Gapdh Glyceraldehyde-3-phosphate dehydrogenase in Rattus norvegicus

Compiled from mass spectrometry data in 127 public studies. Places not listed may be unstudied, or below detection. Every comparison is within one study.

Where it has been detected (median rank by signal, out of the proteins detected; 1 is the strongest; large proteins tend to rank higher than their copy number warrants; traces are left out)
- NR8383 cells [rank 2 of 3700 (2 studies)]
- NR8383 macrophages [rank 2 of 1300 (1 study)]
- cerebellum molecular layer [rank 4 of 5100 (1 study)]
- cerebellar white matter [rank 5 of 4900 (1 study)]
- spinal dorsal horn [rank 3 of 1700 (1 study)]
- muscle [rank 3 of 1400 (1 study)]
- retina [rank 2 of 520 (2 studies)]
- INS-1 832/13 cells [rank 5 of 3200 (1 study)]
- hippocampus [rank 6 of 4400 (9 studies, middle half 4 to 18)]
- visual cortex [rank 4 of 1900 (1 study)]
- C6 cells [rank 3 of 1100 (2 studies, 2 to 4)]
- cortical neurons [rank 6 of 3300 (2 studies, 5 to 7)]
- cardiomyocytes [rank 7 of 3500 (4 studies, 4 to 20)]
- INS-1E cells [rank 10 of 6300 (2 studies, 6 to 13)]
- trigeminal ganglion [rank 9 of 4800 (1 study)]
- cochlea [rank 6 of 2000 (1 study)]
- frontal cortex [rank 10 of 5800 (2 studies, 8 to 13)]
- neocortex [rank 8 of 3300 (1 study)]
- neurointermediate lobe of pituitary [rank 12 of 7000 (1 study)]
- INS-1 cells [rank 11 of 5000 (1 study)]
- RCS cells [rank 9 of 3400 (1 study)]
- bone marrow mesenchymal stromal cells [rank 14 of 7300 (1 study)]
- cardiac fibroblasts [rank 9 of 2800 (1 study)]
- medial amygdala [rank 12 of 4500 (1 study)]
- right atrium [rank 14 of 5700 (1 study)]
- left ventricle [rank 14 of 5400 (1 study)]
- primary hepatocytes [rank 9 of 2200 (1 study)]
- left atrium [rank 15 of 5600 (1 study)]
- plantaris muscle [rank 7 of 1100 (1 study)]
- spinal cord [rank 17 of 6200 (3 studies, 7 to 34)]
- PC12 cells [rank 13 of 3600 (3 studies, 2 to 49)]
- brain [rank 12 of 3300 (8 studies, middle half 9 to 25)]
- ovary [rank 11 of 2400 (1 study)]
- cultured neuronal cells [rank 18 of 6300 (1 study)]
- tibialis anterior muscle [rank 6 of 640 (1 study)]
- heart left ventricle [rank 15 of 3300 (5 studies, 10 to 420)]
- astrocytes [rank 14 of 2200 (2 studies, 13 to 14)]
- kidney tubules [rank 23 of 5900 (1 study)]
- gastrocnemius muscle [rank 6 of 400 (1 study)]
- right ventricle [rank 18 of 3200 (2 studies, 16 to 20)]
- ependymal cells [rank 11 of 1100 (1 study)]
- kidney [rank 21 of 4000 (6 studies, 12 to 480)]
- heart ventricle [rank 17 of 2100 (1 study)]
- nucleus accumbens [rank 34 of 5900 (2 studies, 26 to 41)]
- heart [rank 21 of 2100 (13 studies, middle half 15 to 27)]
- liver microtissues [rank 14 of 880 (1 study)]
- colon [rank 21 of 1800 (1 study)]
- glomerulus [rank 39 of 6200 (1 study)]
- lateral septum [rank 34 of 3800 (1 study)]
- oligodendrocyte precursor cells [rank 44 of 3400 (1 study)]
- blood [rank 29 of 1400 (1 study)]
- liver [rank 45 of 2800 (13 studies, middle half 26 to 99)]
- prostate [rank 55 of 3900 (1 study)]
- submandibular gland [rank 62 of 4700 (1 study)]
- skeletal muscle [rank 56 of 2600 (2 studies, 9 to 100)]
- cardiomyocyte-neuron co-culture [rank 58 of 2500 (1 study)]
- spleen [rank 67 of 2600 (1 study)]
- medial prefrontal cortex [rank 94 of 4500 (1 study)]
- testis [rank 87 of 3000 (4 studies, 24 to 770)]
- atrial cardiomyocytes [rank 120 of 4400 (1 study)]
- skin [rank 55 of 780 (1 study)]
- R28 cells [rank 130 of 4200 (1 study)]
- urine [rank 94 of 1900 (1 study)]
- biotube graft [rank 90 of 1600 (1 study)]
- heart primordium [rank 220 of 7200 (1 study)]
- lung [rank 220 of 5100 (3 studies, 13 to 670)]
- periodontal ligament [rank 44 of 190 (1 study)]
- primitive heart tube [rank 280 of 7100 (1 study)]
- Sertoli cells [rank 230 of 4400 (1 study)]
- bronchoalveolar lavage fluid [rank 87 of 470 (1 study)]
- tendon [rank 74 of 220 (1 study)]
- cerebrospinal fluid [rank 220 of 730 (2 studies, 180 to 260)]
- spermatocytes [rank 860 of 4300 (1 study)]
- spermatids [rank 890 of 4200 (1 study)]
- cerebral cortex [rank 2200 of 3900 (1 study)]
- thymus [rank 2500 of 3800 (1 study)]

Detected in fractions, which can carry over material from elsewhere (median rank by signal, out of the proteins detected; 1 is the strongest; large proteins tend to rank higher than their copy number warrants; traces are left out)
- INS-1E cells, cytoplasm [rank 4 of 6800 (1 study)]
- frontal cortex, synaptosomes [rank 13 of 6700 (1 study)]
- hippocampus, synaptoneurosomes [rank 15 of 3800 (1 study)]
- striatum, membranes [rank 12 of 2400 (1 study)]
- NR8383 macrophages, culture medium [rank 6 of 540 (1 study)]
- brain, synaptic vesicles [rank 14 of 2300 (2 studies, 9 to 19)]
- cultured neurons, membranes [rank 17 of 2300 (1 study)]
- NR8383 cells, culture medium [rank 11 of 450 (1 study)]
- spleen, extracellular matrix extract [rank 15 of 480 (1 study)]
- heart, mitochondria [rank 20 of 790 (1 study)]
- right ventricle, mitochondria [rank 45 of 2500 (1 study)]
- cultured neuronal cells, culture medium [rank 51 of 2900 (1 study)]
- PC12 cells, culture medium [rank 42 of 1600 (2 studies, 30 to 55)]
- forebrain, postsynaptic density lattice [rank 28 of 360 (1 study)]
- prefrontal cortex, synaptosol [rank 45 of 850 (1 study)]
- prefrontal cortex, non-synaptic mitochondria [rank 49 of 960 (1 study)]
- C6 cells, culture medium [rank 43 of 630 (1 study)]
- liver, microsomes [rank 150 of 5400 (1 study)]
- forebrain, nucleus [rank 61 of 850 (1 study)]
- cardiomyocytes, membranes and myofilaments [rank 82 of 1500 (1 study)]
- primary hepatocytes, culture medium [rank 69 of 720 (1 study)]
- cortical neurons, cell surface [rank 150 of 830 (1 study)]
- INS-1E cells, membranes [rank 530 of 9300 (1 study)]
- INS-1E cells, nucleus [rank 800 of 9300 (1 study)]

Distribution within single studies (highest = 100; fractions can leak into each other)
- skeletal muscle 100, heart 36, brain 16, kidney 12, down to lung 3
- skeletal muscle 100, kidney 17, lung 8, testis 7
- brain 100, kidney 72, liver 52, testis 29
- fractions of INS-1E cells: cytoplasm 100, whole 25, membranes 1, nucleus 1

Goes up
- colon tissue of rats; LD4 photodynamic therapy vs untreated TNBS colitis model: 2.2-fold (n=3)
- liver of rats; ZSF1 obese HFpEF vs WKY control: 1.9-fold (n=5)
- primary oligodendrocyte precursor cells from neonatal rat cortex, differentiated in culture; 6 days of differentiation vs undifferentiated: 1.8-fold (n=2)

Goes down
- colon tissue of rats; TNBS-induced ulcerative colitis vs untreated control: 2.1-fold (n=3)

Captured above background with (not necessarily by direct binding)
- streptavidin pull-downs from adult rat cardiomyocytes expressing Cavβ2b-V5-APEX2, treated with biotin-phenol; biotinylated (+H2O2) vs non-activated (-H2O2) Cavβ2b-APEX2 pull-down: 5.1-fold (n=3)

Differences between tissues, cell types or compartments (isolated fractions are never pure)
- Rattus norvegicus brain; synaptic vesicle fraction vs synaptosome fraction: 1.5-fold higher (n=3)
- Rattus norvegicus; brain vs liver: 1.9-fold higher (n=3)
- Rattus norvegicus; C6 glioma cells vs astrocytes: 2.2-fold higher (n=11)
- femoral bone tissue of rats; defect callus with scaffold vs contralateral bone, diabetic rats, 21 days: 1.7-fold higher (n=4)
- Rattus norvegicus INS-1E cells; cytoplasm vs total lysate: 3-fold higher (n=3)
- Rattus norvegicus INS-1E cells; membrane fraction vs total lysate: 38-fold lower (n=3)
- Rattus norvegicus INS-1E cells; nucleus vs total lysate: 35-fold lower (n=3)
- Rattus norvegicus; kidney vs lung: 5.1-fold higher (n=8, technical repeats)
- Rattus norvegicus; tubules vs glomeruli, after ex vivo perifusion: 2.3-fold higher (n=3)
- Rattus norvegicus; lung vs kidney: 2.2-fold lower (n=4)
- Rattus norvegicus; skeletal muscle vs liver, both fresh frozen: 12-fold higher (n=4)
- Rattus norvegicus; skeletal muscle vs heart: 3.3-fold higher (n=8, technical repeats)
- Rattus norvegicus; leg muscle vs kidney: 6.5-fold higher (n=4)
- Rattus norvegicus; testis vs liver, both fresh frozen: 1.9-fold lower (n=4)
- Rattus norvegicus; testis vs kidney: 2.2-fold lower (n=4)
- Rattus norvegicus; testis vs liver: 1.8-fold lower (n=3)